== Caenorhabditis elegans CELE_F59C6.5 NADH dehydrogenase [ubiquinone] 1 beta subcomplex subunit 10 ==

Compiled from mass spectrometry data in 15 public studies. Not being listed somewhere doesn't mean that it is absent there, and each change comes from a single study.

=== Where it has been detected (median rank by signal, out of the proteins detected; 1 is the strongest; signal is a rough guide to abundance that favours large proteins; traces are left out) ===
young adult [#300 of 4900 (3 studies, 260 to 620)]
whole organism [#360 of 3800 (3 studies, 320 to 370)]
whole body [#450 of 5100 (3 studies, 280 to 450)]
intestine [#460 of 2100 (1 study)]
larva [#590 of 3300 (1 study)]
dauer larva [#600 of 3100 (1 study)]
gonad [#610 of 2500 (1 study)]
adult worm [#650 of 2100 (1 study)]
whole animal [#960 of 4100 (2 studies, 660 to 1300)]
germline [#490 of 720 (1 study)]

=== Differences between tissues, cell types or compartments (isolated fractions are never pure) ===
gonad vs intestine, single-worm tissue — Caenorhabditis elegans — 1.7x lower (n=6)
gonad vs intestine, tissue pooled from five worms — Caenorhabditis elegans — 2.1x lower (n=4)
gonad vs intestine — Caenorhabditis elegans — 2x lower (n=3)